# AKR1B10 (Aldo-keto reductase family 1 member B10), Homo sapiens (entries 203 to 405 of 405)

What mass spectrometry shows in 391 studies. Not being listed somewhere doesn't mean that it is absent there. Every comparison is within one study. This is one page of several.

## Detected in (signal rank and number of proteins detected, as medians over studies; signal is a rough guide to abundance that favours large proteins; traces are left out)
CD4+CCR6+ T cells  rank 2900 of 5000 (1 study)
kidney cortex  rank 3200 of 6200 (1 study)
QBI-293 cells  rank 3400 of 7000 (1 study)
HFFF-TERT fibroblasts (Homo sapiens with Human betaherpesvirus 5)  rank 3600 of 7800 (1 study)
EGI-1 cells  rank 3200 of 5800 (1 study)
A673 cells  rank 3400 of 6300 (1 study)
N/TERT-1 keratinocytes  rank 3500 of 6900 (1 study)
BeWo b30 cells  rank 2700 of 4000 (1 study)
hippocampal graft (Homo sapiens with Mus musculus)  rank 3700 of 7600 (1 study)
LP-1 cells  rank 3800 of 8100 (1 study)
pancreatic islets  rank 2900 of 4700 (1 study)
blood outgrowth endothelial cells  rank 3900 of 8300 (1 study)
hepatic stellate cells  rank 3500 of 6400 (1 study)
cancer cell lines  rank 3600 of 6600 (1 study)
HEK293T cells  rank 4000 of 8300 (4 studies, 670 to 6400)
H441 cells  rank 3900 of 7600 (1 study)
MelJuSo cells  rank 3700 of 6700 (1 study)
GP2d cells  rank 3600 of 6200 (1 study)
cervical squamous cell carcinoma cells  rank 3600 of 6300 (1 study)
colorectal adenoma  rank 3600 of 6300 (2 studies, 3000 to 4200)
HaCaT cells  rank 3800 of 6800 (2 studies, 2400 to 5100)
tumor  rank 3700 of 6200 (1 study)
Burkitt lymphoma tumor  rank 3200 of 4900 (1 study)
OPM-2 cells  rank 4200 of 8100 (1 study)
myocardium  rank 3700 of 6000 (1 study)
PC-3 cells  rank 3600 of 5900 (2 studies, 1300 to 6000)
liver endothelial cells  rank 4400 of 8400 (1 study)
HEK293 cells  rank 4300 of 7700 (4 studies, 1300 to 4800)
giant cell tumor of bone cells  rank 4100 of 7000 (1 study)
1321N1 cells  rank 5100 of 11000 (1 study)
MM.1S cells  rank 3600 of 5400 (1 study)
cardiac endothelial cells  rank 4600 of 8400 (1 study)
aortic endothelial cells  rank 4800 of 8600 (1 study)
brain endothelial cells  rank 4800 of 8500 (1 study)
HCT116 cells  rank 5800 of 11000 (1 study)
PSN1 cells  rank 5400 of 8900 (1 study)
SW1990 cells  rank 4800 of 7000 (1 study)
NCI-H1975 cells  rank 5200 of 7900 (1 study)
LNCaP cells  rank 5500 of 8800 (1 study)
MCF7 cells  rank 5400 of 8300 (2 studies, 5200 to 5700)
kidney tubular epithelial cells  rank 6000 of 9200 (1 study)
MIA PaCa-2 cells  rank 5900 of 8600 (1 study)

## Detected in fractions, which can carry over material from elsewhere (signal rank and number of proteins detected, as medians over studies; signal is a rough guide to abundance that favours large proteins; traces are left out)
MHCC97L cells, culture medium  rank 2 of 1100 (1 study)
MHCC97L cells, extracellular vesicles  rank 4 of 1500 (1 study)
MHCCLM3 cells, extracellular vesicles  rank 6 of 1500 (1 study)
A549 cells, cytosol  rank 7 of 210 (1 study)
A549 cells, culture medium  rank 27 of 1400 (3 studies, 8 to 35)
A549 cells, cytosol (Homo sapiens with Influenza A virus)  rank 14 of 240 (1 study)
gastric mucus, mucus  rank 30 of 970 (1 study)
HT-29 cells, culture medium  rank 65 of 2200 (1 study)
OE21 cells, culture medium  rank 51 of 1200 (1 study)
T98G cells, culture medium  rank 34 of 450 (1 study)
MIHA cells, extracellular vesicles  rank 69 of 1800 (1 study)
A549 cells, late endosomes (Homo sapiens with Influenza A virus)  rank 180 of 7200 (1 study)
A549 cells, early endosomes (Homo sapiens with Influenza A virus)  rank 220 of 7400 (1 study)
HepaRG cells, culture medium  rank 51 of 260 (1 study)
H2228 cells, culture medium  rank 120 of 1300 (1 study)
T cells, extracellular vesicles  rank 86 of 560 (1 study)
LN-18 cells, culture medium  rank 98 of 510 (1 study)
HCT116 cells, extracellular vesicles  rank 110 of 630 (1 study)
nasal epithelial cells, mucus  rank 300 of 4000 (1 study)
HepG2 cells, culture medium  rank 160 of 1100 (1 study)
stomach, ultrafiltrate below 10 kDa  rank 220 of 1700 (1 study)
BxPC-3 cells, culture medium  rank 280 of 2600 (1 study)
HT-29 cells, extracellular vesicles  rank 290 of 2300 (1 study)
bronchoalveolar lavage fluid, depleted of abundant proteins  rank 260 of 1700 (1 study)
MDA-MB-468 cells, culture medium  rank 330 of 2400 (1 study)
pancreatic ductal adenocarcinoma cells, secretome  rank 380 of 3100 (1 study)
lung cancer cell lines, culture medium  rank 480 of 4100 (1 study)
MCF7 cells, extracellular vesicles  rank 400 of 2600 (1 study)
COLO 205 cells, culture medium  rank 400 of 2200 (1 study)
bronchial epithelial cells, mucus  rank 560 of 4000 (1 study)
pancreatic cancer cell lines, culture medium  rank 1100 of 4100 (1 study)

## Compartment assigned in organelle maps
cytosol (UniProt gives lysosome and secreted)  SGBS adipocytes, SGBS preadipocytes, A549 cells

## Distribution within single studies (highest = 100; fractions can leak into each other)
kidney cancer cell lines 100, biliary tract cancer cell lines 27, esophagus cancer cell lines 16, liver cancer cell lines 10, down to soft tissue cancer cell lines 4
HCC1954 cells 100, HCC70 cells 70, HCC1937 cells 46, HCC1187 cells 26, down to LCC2 cells 21
BT-20 cells 100, HCC1419 cells 19, HCC38 cells 19, HCC1143 cells 14, down to T47D cells 10
MDA-MB-468 cells 100, HCC1937 cells 17, MDA-MB-231 cells 11, HCC1599 cells 9, down to SUM185PE cells 8
HT-29 cells 100, RKO cells 5, induced pluripotent stem cells 5
A-498 cells 100, Caki-2 cells 60, ECRF24 cells 1
BT-20 cells 100, HCC1937 cells 2, MDA-MB-415 cells 1, MCF7 cells 1, down to T47D cells 1
COR-L24 cells 100, SU.86.86 cells 10
NUGC cells 100, HFE cells 1, MKN cells 1
CAL-33 cells 100, Jurkat cells 13, SK-N-AS cells 11, HEK293T cells 10
HuH-1 cells 100, SNU-387 cells 1, HepG2 cells 1, HuH-6 cells 1, down to PLC/PRF/5 cells 1
A549 cells 100, HepG2 cells 14, GAMG cells 2, U2OS cells 1, down to MCF7 cells 1
HuH-1 cells 100, SNU-387 cells 1, HepG2 cells 1, Huh-6 cells 1, down to PLC/PRF/5 cells 1
NCI-H1437 cells culture medium 100, NCI-H23 cells culture medium 3, NCI-H1975 cells culture medium 2
OVSAHO cells 100, JHOC-5 cells 75, SK-OV-3 cells 72, KURAMOCHI cells 47, down to NIH:OVCAR-3 cells 6
gastric tumor tissue 100, gastric tumor stroma 34, gastric tumor tissue immune cells 23
terminal ileum 100, proximal colon 12, distal colon 7
fractions of MDA-MB-231 cells: small extracellular vesicles 100, motile vesicles 42, large extracellular vesicles 32, blebbisomes 22

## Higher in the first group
RTCB knockout vs non-targeting control, both pre-treated with interferon alpha, in human A549 lung adenocarcinoma cells pre-treated with interferon alpha: 1.7× (n=4)
SARS-CoV-2 infection vs mock, in primary human brain astrocytes cultured from healthy cortical tissue: 1.6× (n=3)
HIV-1 and SARS-CoV-2 co-infection vs mock, in primary human brain astrocytes cultured from healthy cortical tissue: 1.7× (n=3)
SARS-CoV-2 infection (24 h) vs mock, in human Calu-3 cells: 2.6× (n=3)
differentiated cells vs stem cells, in differentiated epithelial cells of human colon organoids grown in vitro vs stem cells of human colon organoids grown in vitro: 7× (n=3)
goblet cells vs stem cells, in goblet cells of human colon organoids grown in vitro vs stem cells of human colon organoids grown in vitro: 2.6× (n=3)
IKKα knockout vs wild type, in human colorectal cancer patient-derived organoid cells: 2.4× (n=3)
conversion into adipocyte-like cells vs non-converted fibroblasts, in normal human dermal fibroblasts cultured in vitro: 4.9× (n=6)
toxic epidermal necrolysis vs healthy skin, in pan-cytokeratin-positive keratinocytes laser-microdissected from FFPE skin biopsies of people: 4.5× (n=5)
Barrett's esophagus vs normal esophagus, in esophageal biopsies from humans: 5.8× (n=5)
neoplastic parenchyma vs histologically healthy acinar parenchyma, in microdissected parenchymal regions of pancreas from pancreatic ductal adenocarcinoma patients: 3.2× (n=9)
gefitinib-resistant HCC827/GR vs parental HCC827, in human HCC827 lung adenocarcinoma cells: 9.9× (n=3)
HNF4A SUMO consensus motif mutant (K365R, D367A) vs wild type, at day 9, in hepatic progenitor cells (day 9 of differentiation) derived from human embryonic stem cells: 1.9× (n=4)
10 mM FAC vs untreated, in human Huh7 hepatoma cells: 1.7× (n=4)
Inflachromene (5 days) vs untreated, in proliferative early-passage human IMR90 lung fibroblasts: 6.6× (n=3)
serum starvation (0.01% FBS, 1 day) vs complete medium, in proliferative early-passage human IMR90 lung fibroblasts: 4.2× (n=3)
lesional vs non-lesional skin of psoriasis patients, in laser-microdissected inner epidermis (excluding stratum corneum) of human skin biopsies: 6.4× (n=8)
lesional psoriasis skin vs healthy control skin, in laser-microdissected inner epidermis (excluding stratum corneum) of human skin biopsies: 8.3× (n=8)
day 11 of differentiation vs day 0 iPSCs, in human Ff-I01 iPSCs differentiated into hepatocyte-like cells in 2D culture: 8.2× (n=3)
day 13 of differentiation vs day 0 iPSCs, in human Ff-I01 iPSCs differentiated into hepatocyte-like cells in 2D culture: 15× (n=3)
day 17 of differentiation vs day 0 iPSCs, in human Ff-I01 iPSCs differentiated into hepatocyte-like cells in 2D culture: 6.6× (n=2)
day 21 of differentiation vs day 0 iPSCs, in human Ff-I01 iPSCs differentiated into hepatocyte-like cells in 2D culture: 9× (n=3)
basal-out suspension culture vs Matrigel culture, both in differentiation medium for 6 days, in human jejunal enteroids derived from adult stem cells: 32× (n=4)
apical-out suspension culture vs Matrigel culture, both in differentiation medium for 6 days, in human jejunal enteroids derived from adult stem cells: 97× (n=4)
50 µM forskolin (24 h) vs ethanol solvent control, in human KGN granulosa tumor cells: 1.6× (n=3)
hepatocellular carcinoma tumor vs adjacent non-tumor tissue, in liver tissue from patients with hepatocellular carcinoma: 12× (n=124)
hepatocellular carcinoma vs intrahepatic cholangiocarcinoma on normal liver, in fresh-frozen tumour tissue from patients with liver or bile duct cancers: 9.9× (n=6)
hepatocellular carcinoma tumor vs matched adjacent non-tumor tissue, in liver tissue of hepatocellular carcinoma patients: 6.7× (n=8)
hepatocellular carcinoma tumor vs adjacent non-tumorous liver, in immune cell-depleted cell pellets (tumor, hepatocyte and stromal cells) from liver tissue of patients with hepatocellular carcinoma: 10× (n=29)
severe alcohol-related hepatitis vs healthy liver, in RIPA-soluble protein fraction of human liver tissue: 170× (n=11)
alcohol-related cirrhosis vs healthy liver, in RIPA-soluble protein fraction of human liver tissue: 76× (n=11)
severe alcohol-related hepatitis vs alcohol-related cirrhosis, in RIPA-soluble protein fraction of human liver tissue: 2.3× (n=12)
severe alcohol-related hepatitis vs healthy liver, in RIPA-insoluble protein fraction of human liver tissue: 31× (n=11)
severe alcohol-related hepatitis vs alcohol-related cirrhosis, in RIPA-insoluble protein fraction of human liver tissue: 2.4× (n=11)
compound T (48 h) vs DMSO, in human LNCaP cells: 2.4× (n=3)
co-culture with neural progenitor cells vs spheroids alone, in human MCF-7 breast cancer cells FACS-sorted from 3D spheroids: 1.8× (n=4)
WEHI-092 (10 µM, 24 h) vs DMSO, in human MDA-MB-231 breast cancer cells: 3.7× (n=5)
WEHI-092 (24 h) vs DMSO, in human MDA-MB-231 breast cancer cells: 3.7× (n=5)
radioresistant vs parental (radiosensitive), in human MDA-MB-231 triple-negative breast cancer cells: quantified only in radioresistant (n=3)
E14 (1 µM, 18 h) vs DMSO, in human MM.1S multiple myeloma cells: 1.6× (n=4)
pancreatic ductal adenocarcinoma vs normal, in formalin-fixed paraffin-embedded pancreas tissue from people: 11× (n=9)
day 59 duct-like organoids vs day 13 pancreatic progenitors, in pancreatic cells differentiated in vitro from human embryonic stem cell line HUES8: 38× (n=3)
compound T (48 h) vs DMSO, in human PC3 cells: 1.5× (n=3)
JNJ-64619178 plus indisulam (96 h) vs DMSO, in human PSN1 pancreatic cancer cells: 1.7× (n=8)
palbociclib 6 days vs 2 days, in human RPE1 cells arrested in G1 with palbociclib: 2.9× (n=3)
palbociclib alone (enlarged) vs palbociclib plus Torin1 for 6 days, in human RPE1 cells arrested in G1 with palbociclib: 2.5× (n=3)
differentiation for 10 days vs undifferentiated, wild type, in human SH-SY5Y neuroblastoma cells: 1.6× (n=3)
7 days after wounding vs 1 day after wounding, in full-thickness skin biopsies from leg wounds of healthy older adults: 2× (n=14)
MZ1-resistant vs parental, in human SUM159 breast cancer cells: 1.7× (n=4)
acidic pH 6.4 vs pH 7.4, both in normoxia, in human SW1222 colorectal cancer cells: 3.6× (n=3)
acidic pH 6.4 vs pH 7.4, both in hypoxia, in human SW1222 colorectal cancer cells: 3.3× (n=3)
type B3 thymoma vs type A thymoma, in human thymus tissue: quantified only in thymoma B3 (n=5)
100 mM ethanol for 48 h vs untreated, in human VL-17A cells (HepG2 derivative overexpressing alcohol dehydrogenase and CYP2E1): 1.6× (n=5)

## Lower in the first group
ITM2B knockdown vs control, in migrasomes purified from human 786-O renal carcinoma cells: 2× (n=3)
TGF-β1 (2 ng/ml, days 7-13) vs untreated, both at day 13, in primary human alveolar type 2 epithelial cells cultured in decellularized human lung slices (newly synthesized proteins): 8.7× (n=4)
Crohn's disease affected area vs control, in ascending colon biopsies from pediatric patients: 5.1× (n=32)
ulcerative colitis affected area vs control, in ascending colon biopsies from pediatric patients: 4.3× (n=30)
Crohn's disease affected area vs non-affected area, in ascending colon biopsies from pediatric patients: 2.5× (n=32)
SARS-CoV-2 infection vs mock, both vehicle-treated, in primary normal human bronchial epithelial cells (NHBE) grown in culture: 1.6× (n=6)
alpha variant SARS-CoV-2 (3 days) vs not infected, in human Calu-3 lung adenocarcinoma cells: 1.3× (n=3)
ancestral SARS-CoV-2 (7 days) vs UV-inactivated ancestral virus, in human Calu-3 lung adenocarcinoma cells: 1.5× (n=3)
ancestral SARS-CoV-2 (7 days) vs not infected, in human Calu-3 lung adenocarcinoma cells: 1.7× (n=3)
alpha variant SARS-CoV-2 (7 days) vs not infected, in human Calu-3 lung adenocarcinoma cells: 2× (n=3)
doxycycline-induced EWSR1-ERG knockdown vs untreated, in human CHLA-25 Ewing sarcoma cells with doxycycline-inducible EWSR1-ERG shRNA: 2.3× (n=3)
primary colorectal cancer tumour vs normal colon tissue, in formalin-fixed paraffin-embedded tissue from colorectal cancer patients: 3.3× (n=16)
primary colorectal carcinoma vs normal adjacent mucosa, in colon tissue of patients with metastatic colorectal cancer: 7.2× (n=4)
colorectal cancer tumor vs adjacent normal tissue, in colon tissue from colorectal cancer patients: 2.8× (n=45)
colorectal adenocarcinoma vs matched benign colonic mucosa, in colorectal adenocarcinoma tissue of colorectal cancer patients vs colonic mucosa of colorectal cancer patients: 8.2× (n=15)
active eosinophilic esophagitis vs controls without active disease, in esophageal biopsies from people: 3.4× (n=15)
eosinophilic esophagitis vs healthy control, in esophageal epithelial biopsies from adults: 1.7× (n=10)
HSV-1 infection 36 h vs 0 h, in human gingival fibroblasts cultured in vitro: 3.8× (n=3)
HSV-1 infection 48 h vs 0 h, in human gingival fibroblasts cultured in vitro: 3.7× (n=3)
HSV-1 infection 72 h vs 0 h, in human gingival fibroblasts cultured in vitro: 3.6× (n=3)
TGFB1 (10 ng/mL, 48 h) vs untreated, in human HCCLM3 hepatocellular carcinoma cells: 1.7× (n=3)
PNPLA3-I148M vs wild-type PNPLA3, in human Hep3B hepatoma cells with endogenous PNPLA3 (HiBiT-tagged): 1.6× (n=8)
PNPLA3-I148M vs wild-type PNPLA3, both treated with oleic acid for 16 h, in human Hep3B hepatoma cells with endogenous PNPLA3 (HiBiT-tagged): 2× (n=8)
HNF4A DNA-binding domain deletion vs wild type, at day 16, in immature hepatocytes (day 16 of differentiation) derived from human embryonic stem cells: 1.8× (n=4)
serum-free substitute vs fetal bovine serum at seeding, 1 week culture, in 3D spheroids of primary human hepatocytes: 1.7× (n=4)
PRMT6 knockout vs wild type, in human HepG2 cells: 1.6× (n=3)
50 µM mitragynine (24 h) vs DMSO vehicle, in human HT-29 colorectal adenocarcinoma cells: 1.6× (n=5)
ulcer edge vs paired non-involved tissue, in ileal biopsies from patients with Crohn's disease: 2.1× (n=8)
replicative senescent vs proliferative, both ATP-supplemented, in NP-40-soluble fraction of human IMR90 lung fibroblasts: 2× (n=4)
replicative senescent vs proliferative cells, in human IMR90 lung fibroblasts: 2.6× (n=4)
replicative senescence vs proliferative, in human IMR90 lung fibroblasts: 2.8× (n=4)
replicative senescence vs proliferative, both treated with 8 uM Bortezomib for 4 h, in human IMR90 lung fibroblasts: 2.4× (n=4)
Crohn's disease vs healthy control, in intestinal biopsies (ileum or colon) from newly diagnosed, treatment-naive patients and healthy controls: 3× (n=67)
liver metastasis vs normal adjacent colon mucosa, in liver tissue of patients with metastatic colorectal cancer vs colon tissue of patients with metastatic colorectal cancer: 7.2× (n=4)
transformed M1B26 cells vs MCF10A cells, in FACS-sorted green-labelled human M1B26 cells (transformed MCF10A derivative) vs FACS-sorted red-labelled human MCF10A breast epithelial cells: 2.3× (n=5)
TGF-β1 (10 days) vs untreated, in human MCF10A cells: 1.6× (n=2)
long-term estrogen-deprived (LTED) vs parental, both serum-starved and unstimulated, in human MCF7 breast cancer cells: quantified only in parental 0 min (n=3)
doxycycline-induced EWSR1-FLI1 knockdown vs untreated, in human MHH-ES-1 Ewing sarcoma cells with doxycycline-inducible EWSR1-FLI1 shRNA: 2.2× (n=3)
enlarged cells vs contact-inhibited cells, both in palbociclib for 6 days, in human RPE1 cells arrested in G1 with palbociclib: 1.4× (n=3)
doxycycline-induced EWSR1-FLI1 knockdown vs untreated, in human TC-32 Ewing sarcoma cells with doxycycline-inducible EWSR1-FLI1 shRNA: 2.6× (n=3)
temozolomide for 6 days vs untreated, in human U251 glioblastoma cells under continuous temozolomide treatment: 1.8× (n=5)
TBXT-inhibiting DARPin D4 vs control DARPin E3_5, both with non-targeting sgRNA, in human UM-Chor1 chordoma cells expressing Cas9: 5.7× (n=3)
TBXT-inhibiting DARPin D4 vs control DARPin E3_5, both with IGFBP3 knockout, in human UM-Chor1 chordoma cells expressing Cas9: 4.4× (n=3)

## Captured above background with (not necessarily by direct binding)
HA-SARS-CoV-2 ORF3 pull-down vs control pull-down, in anti-HA pull-downs from human A549 cells expressing HA-tagged viral proteins: 9.6× (n=4)
HA-SARS-CoV-2 NSP3 macrodomain pull-down vs control pull-down, in anti-HA pull-downs from human A549 cells expressing HA-tagged viral proteins: 2.1× (n=4)
NCAP-GFP-His pull-down vs GFP-His alone, both after 100 µM arsenite for 1 h, in anti-His pull-downs from human A549 lung carcinoma cells transfected with GFP-His-tagged constructs: 2.7× (n=3)
NCAP-GFP-His pull-down vs GFP-His alone, both untreated, in anti-His pull-downs from human A549 lung carcinoma cells transfected with GFP-His-tagged constructs: 4.6× (n=3)
RBBP5 IP vs IgG control IP, in endogenous immunoprecipitations from human HEK293T cells: 4.8× (n=3)
FRS2-APEX2 pull-down vs FRS2-mNeonGreen no-APEX control, in serum-free medium, in streptavidin pull-downs of biotin-phenol-labeled proteins from human UW228 medulloblastoma cells expressing FRS2 fusions: 2.6× (n=3)

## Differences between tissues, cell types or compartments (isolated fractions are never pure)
immune-enriched vs tumor-enriched cellular neighborhood, in archival FFPE triple-negative breast cancer tissue, laser-microdissected cellular neighborhoods: quantified only in immune-enriched (n=4)
tumor cell regions vs cancer-associated fibroblast regions, in Homo sapiens: 3× higher (n=3)
HepG2 cells vs PH5CH hepatocytes, in Homo sapiens: 4.2× higher (n=3)
HLE cells vs PH5CH hepatocytes, in Homo sapiens: 11× lower (n=3)
HT-29 cells vs iPSCs, in Homo sapiens: 20× higher (n=3)
KURAMOCHI vs OVSAHO cells, in Homo sapiens: 2.1× lower (n=6)
KURAMOCHI vs NIHOVCAR3 cells, in Homo sapiens: 7.2× higher (n=6)
MoVes vs small EVs, in extracellular vesicles from human MDA-MB-231 breast cancer cells: 2.3× lower (n=3)
ductal organoids vs exocrine tissue, in Homo sapiens: 8.6× higher (n=2)